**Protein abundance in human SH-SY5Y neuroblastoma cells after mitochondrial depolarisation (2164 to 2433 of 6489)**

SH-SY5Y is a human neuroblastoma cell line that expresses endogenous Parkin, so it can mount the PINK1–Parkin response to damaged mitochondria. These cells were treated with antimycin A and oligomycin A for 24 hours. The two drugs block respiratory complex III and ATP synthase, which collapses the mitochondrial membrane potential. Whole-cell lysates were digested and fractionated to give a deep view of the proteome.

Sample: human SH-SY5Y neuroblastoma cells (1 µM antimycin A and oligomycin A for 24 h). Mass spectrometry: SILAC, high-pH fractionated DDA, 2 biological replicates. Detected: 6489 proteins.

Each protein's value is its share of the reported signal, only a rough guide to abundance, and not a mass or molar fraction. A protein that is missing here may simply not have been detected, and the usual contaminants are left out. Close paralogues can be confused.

Rank	Gene name	Description	Amount (ppm)	Seen in
2164	EPM2AIP1	EPM2A-interacting protein 1	46	2/2
2165	PKN1	Serine/threonine-protein kinase N1	46	2/2
2166	RAB5A	Ras-related protein Rab-5A	46	2/2
2167	TCEAL5	Transcription elongation factor A protein-like 5	46	2/2
2168	ARL2	ADP-ribosylation factor-like protein 2	46	2/2
2169	PPM1B	Protein phosphatase 1B	46	2/2
2170	NUBP2	Cytosolic Fe-S cluster assembly factor NUBP2	46	2/2
2171	POLR1B	DNA-directed RNA polymerase I subunit RPA2	46	2/2
2172	TMEM209	Transmembrane protein 209	45	2/2
2173	PPP1CC	Serine/threonine-protein phosphatase PP1-gamma catalytic subunit	45	2/2
2174	RUSF1	RUS family member 1	45	2/2
2175	SRPK2	SRSF protein kinase 2	45	2/2
2176	RFC1	Replication factor C subunit 1	45	2/2
2177	EDF1	Endothelial differentiation-related factor 1	45	2/2
2178	HMGCL	Hydroxymethylglutaryl-CoA lyase, mitochondrial	45	2/2
2179	EMILIN1	EMILIN-1	45	2/2
2180	HDHD2	Haloacid dehalogenase-like hydrolase domain-containing protein 2	45	2/2
2181	PYM1	Partner of Y14 and mago	45	2/2
2182	NOP10	H/ACA ribonucleoprotein complex subunit 3	45	2/2
2183	DNAJA3	DnaJ homolog subfamily A member 3, mitochondrial	45	2/2
2184	CCDC6	Coiled-coil domain-containing protein 6	45	2/2
2185	EXOSC2	Exosome complex component RRP4	45	2/2
2186	NDUFB9	NADH dehydrogenase [ubiquinone] 1 beta subcomplex subunit 9	45	2/2
2187	TSPYL5	Testis-specific Y-encoded-like protein 5	45	2/2
2188	UTP25	U3 small nucleolar RNA-associated protein 25 homolog	45	2/2
2189	RIF1	Telomere-associated protein RIF1	45	2/2
2190	IRF2BP1	Interferon regulatory factor 2-binding protein 1	45	2/2
2191	HID1	Protein HID1	44	2/2
2192	MESD	LRP chaperone MESD	44	2/2
2193	EXOC2	Exocyst complex component 2	44	2/2
2194	ARPC5L	Actin-related protein 2/3 complex subunit 5-like protein	44	2/2
2195	HSDL2	Hydroxysteroid dehydrogenase-like protein 2	44	2/2
2196	HDGFL3	Hepatoma-derived growth factor-related protein 3	44	2/2
2197	EXOC5	Exocyst complex component 5	44	2/2
2198	OGA	Protein O-GlcNAcase	44	2/2
2199	RAB13	Ras-related protein Rab-13	44	2/2
2200	MAD2L1	Mitotic spindle assembly checkpoint protein MAD2A	44	2/2
2201	RBM42	RNA-binding protein 42	44	2/2
2202	CMTR1	Cap-specific mRNA (nucleoside-2'-O-)-methyltransferase 1	44	2/2
2203	NIBAN2	Protein Niban 2	44	2/2
2204	EXOSC4	Exosome complex component RRP41	44	2/2
2205	CDC73	Parafibromin	44	2/2
2206	HPF1	Histone PARylation factor 1	44	2/2
2207	TM9SF2	Transmembrane 9 superfamily member 2	44	2/2
2208	AASDHPPT	L-aminoadipate-semialdehyde dehydrogenase-phosphopantetheinyl transferase	44	2/2
2209	DCAF7	DDB1- and CUL4-associated factor 7	44	2/2
2210	GUK1	Guanylate kinase	44	2/2
2211	CUL4A	Cullin-4A	44	2/2
2212	ZMYND8	Zinc finger MYND-type containing 8	44	2/2
2213	MRPL11	Large ribosomal subunit protein uL11m	44	2/2
2214	AK3	GTP:AMP phosphotransferase AK3, mitochondrial	44	2/2
2215	MKI67	Proliferation marker protein Ki-67	44	2/2
2216	AGAP3	Arf-GAP with GTPase, ANK repeat and PH domain-containing protein 3	44	2/2
2217	RAB2B	Ras-related protein Rab-2B	44	2/2
2218	COX7C	Cytochrome c oxidase subunit 7C, mitochondrial	44	2/2
2219	LUC7L	Putative RNA-binding protein Luc7-like 1	43	2/2
2220	NEFH	Neurofilament heavy polypeptide	43	2/2
2221	PUM2	Pumilio homolog 2	43	2/2
2222	MRPL21	Large ribosomal subunit protein bL21m	43	2/2
2223	LDB1	LIM domain-binding protein 1	43	2/2
2224	SNX7	Sorting nexin-7	43	2/2
2225	TMA16	Translation machinery-associated protein 16	43	2/2
2226	YY1	Transcriptional repressor protein YY1	43	2/2
2227	TATDN1	Deoxyribonuclease TATDN1	43	2/2
2228	REPS1	RalBP1-associated Eps domain-containing protein 1	43	2/2
2229	GRN	Progranulin	43	2/2
2230	PITPNA	Phosphatidylinositol transfer protein alpha isoform	43	2/2
2231	HECTD1	E3 ubiquitin-protein ligase HECTD1	43	2/2
2232	PIGS	GPI-anchor transamidase component PIGS	43	2/2
2233	SRBD1	S1 RNA-binding domain-containing protein 1	43	2/2
2234	TM9SF4	Transmembrane 9 superfamily member 4	43	2/2
2235	ARGLU1	Arginine and glutamate-rich protein 1	43	2/2
2236	FAM20B	Glycosaminoglycan xylosylkinase	43	2/2
2237	ALDH16A1	Aldehyde dehydrogenase family 16 member A1	43	2/2
2238	SENP3	Sentrin-specific protease 3	43	2/2
2239	TWF1	Twinfilin-1	43	2/2
2240	MRPL3	Large ribosomal subunit protein uL3m	43	2/2
2241	LLGL1	Lethal(2) giant larvae protein homolog 1	43	2/2
2242	ASCC3	Activating signal cointegrator 1 complex subunit 3	43	2/2
2243	CYB5R1	NADH-cytochrome b5 reductase 1	43	2/2
2244	BAG2	BAG family molecular chaperone regulator 2	43	2/2
2245	CPT2	Carnitine O-palmitoyltransferase 2, mitochondrial	43	2/2
2246	NBAS	NBAS subunit of NRZ tethering complex	42	2/2
2247	DNAJC3	DnaJ homolog subfamily C member 3	42	2/2
2248	FAHD1	Oxaloacetate tautomerase FAHD1, mitochondrial	42	2/2
2249	SLC4A7	Sodium bicarbonate cotransporter 3	42	2/2
2250	NPC2	NPC intracellular cholesterol transporter 2	42	2/2
2251	CDV3	Protein CDV3 homolog	42	2/2
2252	RABL6	Rab-like protein 6	42	2/2
2253	MEPCE	7SK snRNA methylphosphate capping enzyme	42	2/2
2254	SNAP25	Synaptosomal-associated protein 25	42	2/2
2255	CLGN	Calmegin	42	2/2
2256	LEO1	RNA polymerase-associated protein LEO1	42	2/2
2257	PLS3	Plastin-3	42	2/2
2258	MORC2	ATPase MORC2	42	2/2
2259	PLS1	Plastin-1	42	2/2
2260	UGCG	Ceramide glucosyltransferase	42	2/2
2261	CMBL	Carboxymethylenebutenolidase homolog	42	2/2
2262	VPS51	Vacuolar protein sorting-associated protein 51 homolog	42	2/2
2263	STAMBP	STAM-binding protein	42	2/2
2264	ZCCHC3	Zinc finger CCHC domain-containing protein 3	42	2/2
2265	FKBP10	Peptidyl-prolyl cis-trans isomerase FKBP10	42	2/2
2266	MRC2	C-type mannose receptor 2	42	2/2
2267	CYP51A1	Lanosterol 14-alpha demethylase	42	2/2
2268	EXOSC5	Exosome complex component RRP46	42	2/2
2269	SH3GLB1	Endophilin-B1	42	2/2
2270	UFD1	Ubiquitin recognition factor in ER-associated degradation protein 1	42	2/2
2271	CFAP20	Cilia- and flagella-associated protein 20	42	2/2
2272	LZIC	Protein LZIC	42	2/2
2273	EXOC7	Exocyst complex component 7	42	2/2
2274	BDH2	Dehydrogenase/reductase SDR family member 6	42	2/2
2275	GAMT	Guanidinoacetate N-methyltransferase	41	2/2
2276	LEMD2	LEM domain-containing protein 2	41	2/2
2277	NAA25	N-alpha-acetyltransferase 25, NatB auxiliary subunit	41	2/2
2278	TERF2IP	Telomeric repeat-binding factor 2-interacting protein 1	41	2/2
2279	GLS	Glutaminase kidney isoform, mitochondrial	41	2/2
2280	LRWD1	Leucine-rich repeat and WD repeat-containing protein 1	41	2/2
2281	UBE4B	Ubiquitin conjugation factor E4 B	41	2/2
2282	WIZ	Protein Wiz	41	2/2
2283	CERS2	Ceramide synthase 2	41	2/2
2284	RCL1	RNA 3'-terminal phosphate cyclase-like protein	41	2/2
2285	NRBP1	Nuclear receptor-binding protein	41	2/2
2286	EXOSC1	Exosome complex component CSL4	41	2/2
2287	POP1	Ribonucleases P/MRP protein subunit POP1	41	2/2
2288	VPS52	Vacuolar protein sorting-associated protein 52 homolog	41	2/2
2289	AGPAT1	1-acyl-sn-glycerol-3-phosphate acyltransferase alpha	41	2/2
2290	GMPPB	Mannose-1-phosphate guanylyltransferase catalytic subunit beta	41	2/2
2291	CADM1	Cell adhesion molecule 1	41	2/2
2292	AGO2	Protein argonaute-2	41	2/2
2293	HAGH	Hydroxyacylglutathione hydrolase, mitochondrial	41	2/2
2294	CBX8	Chromobox protein homolog 8	41	2/2
2295	AFG2A	ATPase family gene 2 protein homolog A	41	2/2
2296	ACAD9	Complex I assembly factor ACAD9, mitochondrial	41	2/2
2297	MT-ATP6	ATP synthase F(0) complex subunit a	41	2/2
2298	POGLUT3	Protein O-glucosyltransferase 3	41	2/2
2299	CLUH	Clustered mitochondria protein homolog	41	2/2
2300	ABHD12	Lysophosphatidylserine lipase ABHD12	41	2/2
2301	PAF1	RNA polymerase II-associated factor 1 homolog	41	2/2
2302	PPP4C	Serine/threonine-protein phosphatase 4 catalytic subunit	41	2/2
2303	GTF3C3	General transcription factor 3C polypeptide 3	41	2/2
2304	QRICH1	Transcriptional regulator QRICH1	40	2/2
2305	ADGRL2	Adhesion G protein-coupled receptor L2	40	2/2
2306	TTC1	Tetratricopeptide repeat protein 1	40	2/2
2307	SPTLC2	Serine palmitoyltransferase 2	40	2/2
2308	DHX8	ATP-dependent RNA helicase DHX8	40	2/2
2309	MAP2K1	Dual specificity mitogen-activated protein kinase kinase 1	40	2/2
2310	RRP1	Ribosomal RNA processing protein 1 homolog A	40	2/2
2311	GNG12	Guanine nucleotide-binding protein G(I)/G(S)/G(O) subunit gamma-12	40	2/2
2312	PURA	Transcriptional activator protein Pur-alpha	40	2/2
2313	MRPL2	Large ribosomal subunit protein uL2m	40	2/2
2314	UFM1	Ubiquitin-fold modifier 1	40	2/2
2315	DAP3	Small ribosomal subunit protein mS29	40	2/2
2316	ENY2	Transcription and mRNA export factor ENY2	40	2/2
2317	RNF213	E3 ubiquitin-protein ligase RNF213	40	2/2
2318	GRWD1	Glutamate-rich WD repeat-containing protein 1	40	2/2
2319	IDH3G	Isocitrate dehydrogenase [NAD] subunit gamma, mitochondrial	40	2/2
2320	PDXP	Chronophin	40	2/2
2321	EXOC8	Exocyst complex component 8	40	2/2
2322	MPRIP	Myosin phosphatase Rho-interacting protein	40	2/2
2323	PAK1IP1	p21-activated protein kinase-interacting protein 1	40	2/2
2324	EIF4G3	Eukaryotic translation initiation factor 4 gamma 3	40	2/2
2325	GCDH	Glutaryl-CoA dehydrogenase, mitochondrial	40	2/2
2326	SLC18A3	Vesicular acetylcholine transporter	40	2/2
2327	RABEP1	Rab GTPase-binding effector protein 1	40	2/2
2328	AKAP8L	A-kinase anchor protein 8-like	40	2/2
2329	VPS33B	Vacuolar protein sorting-associated protein 33B	40	2/2
2330	ALDH6A1	Methylmalonate-semialdehyde/malonate-semialdehyde dehydrogenase [acylating], mitochondrial	40	2/2
2331	WASHC2C	WASH complex subunit 2C	39	2/2
2332	MRPS7	Small ribosomal subunit protein uS7m	39	2/2
2333	ZNRD2	Protein ZNRD2	39	2/2
2334	PON2	Serum paraoxonase/arylesterase 2	39	2/2
2335	MXRA7	Matrix-remodeling-associated protein 7	39	2/2
2336	VPS13D	Intermembrane lipid transfer protein VPS13D	39	2/2
2337	CTSA	Lysosomal protective protein	39	2/2
2338	UHRF1	E3 ubiquitin-protein ligase UHRF1	39	2/2
2339	DDX10	Probable ATP-dependent RNA helicase DDX10	39	2/2
2340	NFIB	Nuclear factor 1 B-type	39	2/2
2341	PUM1	Pumilio homolog 1	39	2/2
2342	PPP4R3B	Serine/threonine-protein phosphatase 4 regulatory subunit 3B	39	2/2
2343	EIF2B2	Translation initiation factor eIF2B subunit beta	39	2/2
2344	BRK1	Protein BRICK1	39	2/2
2345	GNE	Bifunctional UDP-N-acetylglucosamine 2-epimerase/N-acetylmannosamine kinase	39	2/2
2346	MRPL22	Large ribosomal subunit protein uL22m	39	2/2
2347	SYAP1	Synapse-associated protein 1	39	2/2
2348	XPC	DNA repair protein complementing XP-C cells	39	2/2
2349	NBEA	Neurobeachin	39	2/2
2350	NUP58	Nucleoporin p58/p45	39	2/2
2351	CBL	E3 ubiquitin-protein ligase CBL	39	2/2
2352	UBL4A	Ubiquitin-like protein 4A	39	2/2
2353	SH3BGRL	Adapter SH3BGRL	39	2/2
2354	EIF4EBP1	Eukaryotic translation initiation factor 4E-binding protein 1	39	2/2
2355	TIMM8A	Mitochondrial import inner membrane translocase subunit Tim8 A	39	2/2
2356	DAXX	Death domain-associated protein 6	39	2/2
2357	ARFGAP1	ADP-ribosylation factor GTPase-activating protein 1	39	2/2
2358	RABGAP1	Rab GTPase-activating protein 1	39	2/2
2359	HEXA	Beta-hexosaminidase subunit alpha	39	2/2
2360	GPKOW	G-patch domain and KOW motifs-containing protein	39	2/2
2361	MED14	Mediator of RNA polymerase II transcription subunit 14	39	2/2
2362	SEC62	Translocation protein SEC62	39	2/2
2363	FBXL18	F-box/LRR-repeat protein 18	39	2/2
2364	ABAT	4-aminobutyrate aminotransferase, mitochondrial	39	2/2
2365	MRPS5	Small ribosomal subunit protein uS5m	39	2/2
2366	CCDC88A	Girdin	39	2/2
2367	MRPL28	Large ribosomal subunit protein bL28m	38	2/2
2368	HMBS	Porphobilinogen deaminase	38	2/2
2369	EMC2	ER membrane protein complex subunit 2	38	2/2
2370	ATAD2	ATPase family AAA domain-containing protein 2	38	2/2
2371	MRPL19	Large ribosomal subunit protein bL19m	38	2/2
2372	RPL7L1	Ribosomal protein uL30-like	38	2/2
2373	THUMPD3	tRNA (guanine(6)-N(2))-methyltransferase THUMP3	38	2/2
2374	NME1	Nucleoside diphosphate kinase A	38	2/2
2375	PRKAG1	5'-AMP-activated protein kinase subunit gamma-1	38	2/2
2376	VAV2	Guanine nucleotide exchange factor VAV2	38	2/2
2377	APOL2	Apolipoprotein L2	38	2/2
2378	OCRL	Inositol polyphosphate 5-phosphatase OCRL	38	2/2
2379	TMOD2	Tropomodulin-2	38	2/2
2380	ALG5	Dolichyl-phosphate beta-glucosyltransferase	38	2/2
2381	DENR	Density-regulated protein	38	2/2
2382	PDLIM1	PDZ and LIM domain protein 1	38	2/2
2383	RRBP1	Ribosome-binding protein 1	38	2/2
2384	RBM27	RNA-binding protein 27	38	2/2
2385	HM13	Signal peptide peptidase	38	2/2
2386	ACO1	Cytoplasmic aconitate hydratase	38	2/2
2387	DDX41	Probable ATP-dependent RNA helicase DDX41	38	2/2
2388	NIPBL	Nipped-B-like protein	38	2/2
2389	PGP	Glycerol-3-phosphate phosphatase	38	2/2
2390	GPD2	Glycerol-3-phosphate dehydrogenase, mitochondrial	38	2/2
2391	ANXA4	Annexin A4	38	2/2
2392	MADD	MAP kinase-activating death domain protein	38	2/2
2393	PPIL3	Peptidyl-prolyl cis-trans isomerase-like 3	38	2/2
2394	KLHL42	Kelch-like protein 42	38	1/2
2395	PPAN	Suppressor of SWI4 1 homolog	38	2/2
2396	DNPEP	Aspartyl aminopeptidase	38	2/2
2397	TRMT112	Multifunctional methyltransferase subunit TRM112-like protein	37	2/2
2398	NDUFS8	NADH dehydrogenase [ubiquinone] iron-sulfur protein 8, mitochondrial	37	2/2
2399	PLPBP	Pyridoxal phosphate homeostasis protein	37	2/2
2400	MSI1	RNA-binding protein Musashi homolog 1	37	2/2
2401	ORC2	Origin recognition complex subunit 2	37	2/2
2402	MRPL46	Large ribosomal subunit protein mL46	37	2/2
2403	ERLIN1	Erlin-1	37	2/2
2404	ABHD10	Palmitoyl-protein thioesterase ABHD10, mitochondrial	37	2/2
2405	PRPF38B	Pre-mRNA-splicing factor 38B	37	2/2
2406	NKRF	NF-kappa-B-repressing factor	37	2/2
2407	NIT1	Deaminated glutathione amidase	37	2/2
2408	ARHGAP35	Rho GTPase-activating protein 35	37	2/2
2409	ALDH5A1	Succinate-semialdehyde dehydrogenase, mitochondrial	37	2/2
2410	GMPR2	GMP reductase 2	37	2/2
2411	LMCD1	LIM and cysteine-rich domains protein 1	37	2/2
2412	GPHN	Gephyrin	37	2/2
2413	IST1	IST1 homolog	37	2/2
2414	SYP	Synaptophysin	37	2/2
2415	ACOT9	Acyl-coenzyme A thioesterase 9, mitochondrial	37	2/2
2416	ARMC1	Armadillo repeat-containing protein 1	37	2/2
2417	EXOSC8	Exosome complex component RRP43	37	2/2
2418	POLR1C	DNA-directed RNA polymerases I and III subunit RPAC1	37	2/2
2419	TENM3	Teneurin-3	36	2/2
2420	NARS2	Asparaginyl-tRNA synthetase	36	2/2
2421	UTP6	U3 small nucleolar RNA-associated protein 6 homolog	36	2/2
2422	COPS8	COP9 signalosome complex subunit 8	36	2/2
2423	ZNF24	Zinc finger protein 24	36	2/2
2424	ARRB2	Beta-arrestin-2	36	2/2
2425	PPIE	Peptidyl-prolyl cis-trans isomerase E	36	2/2
2426	SAMHD1	Deoxynucleoside triphosphate triphosphohydrolase SAMHD1	36	2/2
2427	TRMT61A	tRNA (adenine(58)-N(1))-methyltransferase catalytic subunit TRMT61A	36	2/2
2428	STRN4	Striatin-4	36	2/2
2429	RNASEH2C	Ribonuclease H2 subunit C	36	2/2
2430	TPP1	Tripeptidyl-peptidase 1	36	2/2
2431	NDUFA13	NADH dehydrogenase [ubiquinone] 1 alpha subcomplex subunit 13	36	2/2
2432	KIF4A	Chromosome-associated kinesin KIF4A	36	2/2
2433	SLC16A1	Monocarboxylate transporter 1	36	2/2